**Collagen, type I, alpha 1b isoform X1 (col1a1b), Danio rerio**

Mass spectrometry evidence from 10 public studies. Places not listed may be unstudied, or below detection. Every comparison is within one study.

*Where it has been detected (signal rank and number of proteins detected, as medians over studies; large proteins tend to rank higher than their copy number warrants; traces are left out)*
  larval trunk | #190 of 5700 (1 study)
  larva | #470 of 3700 (2 studies, 160 to 790)
  testis | #450 of 1100 (1 study)
  PAC2 cells | #1100 of 6400 (1 study)
  liver | #410 of 700 (1 study)
  eye | #730 of 1700 (2 studies, 63 to 1400)
  heart | #810 of 1200 (1 study)
  atrium | #2100 of 5300 (1 study)
  ventricle | #2300 of 5000 (1 study)

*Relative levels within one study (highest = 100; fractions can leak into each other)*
  fractions of heart ventricle: half-decellularized extracellular matrix 100, decellularized extracellular matrix 94

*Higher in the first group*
  day 14 (stationary phase) vs day 8 (exponential phase) [zebrafish PAC2 embryonic cell line cultured cells]: 4.3× (n=4)
  day 28 (late stationary phase) vs day 4 (early exponential phase) [zebrafish PAC2 embryonic cell line cultured cells]: 6× (n=3)
  day 18 (early stationary phase) vs day 7 (mid-exponential phase) [zebrafish PAC2 embryonic cell line cultured cells]: 2.4× (n=3)

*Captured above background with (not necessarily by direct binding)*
  fully decellularized vs native whole ventricles [ventricles of adult zebrafish hearts]: quantified only in fully decellularized (n=3)
  half-decellularized vs native whole ventricles [ventricles of adult zebrafish hearts]: quantified only in half decellularized (n=3)